**Felis catus VPS26A – VPS26, retromer complex component A**

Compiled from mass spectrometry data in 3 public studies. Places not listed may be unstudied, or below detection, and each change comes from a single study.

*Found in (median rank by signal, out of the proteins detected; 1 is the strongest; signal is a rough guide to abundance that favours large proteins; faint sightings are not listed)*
oocytes: no. 410 of 3200 (1 study)
renal cortex: no. 720 of 2600 (1 study)
renal medulla: no. 1000 of 2400 (1 study)
connective tissue: no. 1200 of 1800 (1 study)